NEIL2 (Endonuclease 8-like 2), Homo sapiens

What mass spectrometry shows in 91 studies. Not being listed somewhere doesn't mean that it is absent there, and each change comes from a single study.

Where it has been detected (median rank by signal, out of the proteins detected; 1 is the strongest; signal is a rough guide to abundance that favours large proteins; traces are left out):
* mesenchymal stem cells; #2200 of 6300 (1 study)
* neurons; #2200 of 5800 (1 study)
* hCMEC/D3 cells; #1900 of 3200 (1 study)
* double-positive cells; #2600 of 5800 (1 study)
* MEL202 R625G-DEG cells; #3300 of 7900 (1 study)
* LNCaP AI cells; #3300 of 6700 (1 study)
* NCI-H929 cells; #3700 of 8500 (1 study)
* HEK293 Flp-In cells; #4000 of 8400 (1 study)
* neural progenitor cells; #3700 of 6700 (2 studies, 2600 to 4800)
* GSC456 glioblastoma stem cells; #3800 of 7000 (1 study)
* medulloblastoma tumor; #4200 of 8300 (1 study)
* iPSC-derived neuronal cells; #4000 of 7600 (1 study)
* medulloblastoma; #4100 of 7700 (2 studies)
* dentate gyrus; #3300 of 4900 (1 study)
* differentiated neural progenitor cells; #3600 of 5900 (1 study)
* JJN-3 cells; #4400 of 8400 (1 study)
* LNCaP cells; #3800 of 6400 (4 studies, 3300 to 4300)
* telencephalic organoids; #3800 of 5900 (1 study)
* HCT116 cells; #4500 of 8300 (7 studies, 3000 to 5600)
* melanoma cells; #4300 of 7400 (1 study)
* SUM159PT cells; #4100 of 6400 (1 study)
* U2OS cells; #4600 of 8000 (5 studies, 3700 to 6200)
* blastocyst; #3900 of 5800 (1 study)
* D283 Med cells; #5200 of 9600 (1 study)
* RKO cells; #4500 of 7100 (2 studies, 4400 to 4600)
* MIA PaCa-2 cells; #4500 of 7000 (3 studies, 3900 to 5800)
* A549 cells (Homo sapiens with Influenza A virus); #5100 of 8800 (2 studies, 4900 to 5400)
* KCNR cells; #5200 of 8700 (1 study)
* retinal pigment epithelium; #4700 of 7100 (1 study)
* RC-K8 cells; #4900 of 7800 (1 study)
* WM239A cells; #4800 of 7200 (1 study)
* A549 cells; #4900 of 7300 (7 studies, 4200 to 6100)
* embryoid bodies; #4900 of 7200 (1 study)
* MCF7 cells; #5000 of 7600 (2 studies, 4800 to 5300)
* SK-MEL-28 cells; #6100 of 11000 (1 study)
* SH-SY5Y cells; #5700 of 9500 (2 studies, 5300 to 6100)
* IMR-90 cells; #5600 of 8800 (1 study)
* LS180 cells; #6200 of 11000 (1 study)
* iPSC-derived retinal pigment epithelium; #5200 of 7600 (1 study)
* HT-29 cells; #5200 of 7500 (1 study)
* HMy2.C1R cells; #5300 of 7700 (1 study)
* NB1 cells; #5600 of 8300 (2 studies, 4300 to 6900)
* mobilized peripheral blood CD34+ cells; #5600 of 8300 (1 study)
* Mast97 cells; #5800 of 8700 (1 study)
* HEK293 cells; #6000 of 9300 (2 studies, 4800 to 7200)
* LP-1 cells; #5700 of 8100 (1 study)
* iPSC-derived cardiomyocytes; #6600 of 11000 (1 study)
* 1321N1 cells; #6600 of 11000 (1 study)
* MDA-MB-468 cells; #6600 of 11000 (1 study)
* prostate cancer cells; #6500 of 9600 (1 study)
* Merkel cell carcinoma xenograft tumor (Homo sapiens with Mus musculus); #7200 of 11000 (1 study)

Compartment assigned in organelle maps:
* nucleus; NCI-H1975 cells, HEK293 cells

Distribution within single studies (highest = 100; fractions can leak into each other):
* soft tissue cancer cell lines 100, bone cancer cell lines 98, endometrium cancer cell lines 90, skin cancer cell lines 86, down to upper aerodigestive tract cancer cell lines 38
* BT-549 cells 100, LCC2 cells 69, MCF7 cells 68, HCC1187 cells 65, down to HCC70 cells 32
* CAL-51 cells 100, HCC38 cells 77, MCF7 cells 72, T47D cells 63, down to BT-20 cells 40
* BT-549 cells 100, SUM185PE cells 54, HCC2157 cells 54, MDA-MB-468 cells 53, down to MDA-MB-453 cells 43
* RCH-ACV cells 100, COG-LL-402h cells 94, ALL-PO cells 78, MHH-CALL-4 cells 74, down to COG-LL-317 cells 23
* fractions of neural stem cells: nucleus 100, whole 50, cytosol 36

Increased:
* 22Rv1 prostate cancer cells vs benign RWPE-1 cells, both in MEM, in human 22Rv1 prostate cancer cells vs human RWPE-1 benign prostate epithelial cells: quantified only in 22Rv1 (n=3)
* embryoid bodies vs iPSCs, in embryoid bodies differentiated from human hi12 iPSCs vs human hi12 induced pluripotent stem cells: 1.7x (n=3)
* embryoid body differentiation vs undifferentiated stem cells, in embryoid bodies differentiated from human H9 embryonic stem cells vs human H9 embryonic stem cells: 1.3x (n=3)
* day 2 vs day 0 of neuronal differentiation, in H9 human embryonic stem cells differentiating into induced neurons by NGN2 induction: 1.4x (n=2)
* day 4 vs day 0 of neuronal differentiation, in H9 human embryonic stem cells differentiating into induced neurons by NGN2 induction: 1.8x (n=2)
* day 6 vs day 0 of neuronal differentiation, in H9 human embryonic stem cells differentiating into induced neurons by NGN2 induction: 1.7x (n=2)
* day 8 vs day 0 of neuronal differentiation, in H9 human embryonic stem cells differentiating into induced neurons by NGN2 induction: 1.7x (n=2); this study has 2 more such comparisons
* day 3 of neuronal differentiation vs undifferentiated iPSCs, in human KOLF2.1J iPSCs differentiated into neurons in culture: 2x (n=5)
* day 7 of neuronal differentiation vs undifferentiated iPSCs, in human KOLF2.1J iPSCs differentiated into neurons in culture: 1.8x (n=5)
* differentiation day 2 (48 h) vs proliferating myoblasts (day -1), in immortalized human KM155C25 skeletal muscle satellite cells: 1.4x (n=3)
* differentiation day 3 (72 h) vs proliferating myoblasts (day -1), in immortalized human KM155C25 skeletal muscle satellite cells: 1.8x (n=3)
* differentiation day 4 (96 h) vs proliferating myoblasts (day -1), in immortalized human KM155C25 skeletal muscle satellite cells: 1.6x (n=3)
* LNCaP prostate cancer cells vs benign RWPE-1 cells, both in MEM, in human LNCaP prostate cancer cells vs human RWPE-1 benign prostate epithelial cells: quantified only in LNCaP (n=3)
* ALKAL2 with lorlatinib vs ALKAL2 alone, 24 h, in human NB1 neuroblastoma cells: 1.4x (n=2)
* EZH2 inhibitor vs DMSO, in human OCI-Ly18 diffuse large B cell lymphoma cells: 1.9x (n=4)
* DOT1L inhibitor plus EZH2 inhibitor vs DMSO, in human OCI-Ly18 diffuse large B cell lymphoma cells: 2.3x (n=4)

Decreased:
* EBV infection (7 days) vs uninfected, in primary B cells isolated from human peripheral blood and cultured: 1.4x (n=3)
* EBV infection (14 days) vs uninfected, in primary B cells isolated from human peripheral blood and cultured: 1.5x (n=3)
* EBV infection (28 days) vs uninfected, in primary B cells isolated from human peripheral blood and cultured: 1.6x (n=3)
* 20 µM E2 vs untreated, in human BT474 breast cancer cells: 1.6x (n=4)
* chronic heat stress 39 °C for 4 days vs 37 °C, wild type, in human HEK293T cells: 1.8x (n=3)
* chronic heat stress 39 °C for 4 days vs 37 °C, Hsp90α knockout, in human HEK293T cells: 1.8x (n=3)
* induced hepatocytes vs iPSCs, both control, in induced hepatocytes differentiated from human iPSCs in culture vs human induced pluripotent stem cells: quantified only in iPSC control (n=5)
* day 17 of differentiation vs day 0, in human induced pluripotent stem cells differentiated into keratinocytes in culture: 1.6x (n=5)
* day 11 of differentiation vs day 0 iPSCs, in human Ff-I01 iPSCs differentiated into hepatocyte-like cells in 2D culture: 1.6x (n=3)
* day 13 of differentiation vs day 0 iPSCs, in human Ff-I01 iPSCs differentiated into hepatocyte-like cells in 2D culture: 1.8x (n=3)
* day 21 of differentiation vs day 0 iPSCs, in human Ff-I01 iPSCs differentiated into hepatocyte-like cells in 2D culture: 2.7x (n=3)
* 10 nM R1881 vs ethanol vehicle, in human LNCaP cells grown in charcoal-stripped serum medium: 1.8x (n=3)
* long-term estrogen-deprived (LTED) vs parental, both serum-starved and unstimulated, in human MCF7 breast cancer cells: 4.9x (n=3)
* long-term estrogen-deprived (LTED) cells in their own estrogen-free medium vs parental cells in normal medium, in human MCF7 breast cancer cells: 2.7x (n=3)
* tamoxifen-resistant (TAMR) cells with 4-hydroxytamoxifen vs parental cells in normal medium, in human MCF7 breast cancer cells: 3.1x (n=3)
* long-term estrogen deprivation vs parental regular medium, in human MCF7 breast cancer cells: 4.7x (n=3)
* E14 (1 µM, 18 h) vs DMSO, in human MM.1S multiple myeloma cells: 3.7x (n=4)
* RMC-7977 (168 h) vs DMSO, in human PANC-1 pancreatic cancer cells: 1.7x (n=3)
* differentiated vs undifferentiated, wild type, in human SH-SY5Y neuroblastoma cells: 2.1x (n=3)
* FT671 vs DMSO, undifferentiated, in human SH-SY5Y neuroblastoma cells: 960x (n=3)
* acidic pH 6.4 vs pH 7.4, both in hypoxia, in human SW1222 colorectal cancer cells: 1.9x (n=3)
* 1 nM R1881 for 14 h vs DMSO, in human VCaP prostate cancer cells after 2 days in hormone-deprived medium: 1.8x (n=3)
* etoposide-resistant WERI-ETOR vs parental WERI-RB1, in human WERI-RB1 retinoblastoma cells: 2.1x (n=5)
* aging vs control, in human WI-38 fibroblast cells: 1.4x

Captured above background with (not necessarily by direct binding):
* nucleosome pull-down vs empty beads, in streptavidin-bead pull-downs from human HEK293T cell lysate: quantified only in nucleosome (n=3)
* chromatosome (unmodified H1.2) pull-down vs empty beads, in streptavidin-bead pull-downs from human HEK293T cell lysate: quantified only in chromatosome unmodified (n=3)
* single-stranded DNA oligomer 034 pull-down vs beads only, in lysates of interferon-treated, differentiated HBV-replicating HepG2H1.3 cells, pulled down with streptavidin beads: quantified only in ssDNA 034 (n=4)
* double-stranded DNA oligomer 033 pull-down vs beads only, in lysates of interferon-treated, differentiated HBV-replicating HepG2H1.3 cells, pulled down with streptavidin beads: quantified only in dsDNA 033 (n=4)

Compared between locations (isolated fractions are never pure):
* nucleus vs cytosol, resting cells, in Homo sapiens CD4+ T cells: 2x higher (n=3)
* nucleus vs whole cell input, in human neural stem cells: 1.9x higher (n=4)
* nucleus vs cytosol, in human neural stem cells: 2.6x higher (n=4)
* hSYN1::dTomato+ neurons vs SOX2::EGFP+ progenitors at day 90, in Homo sapiens: 1.3x lower (n=3)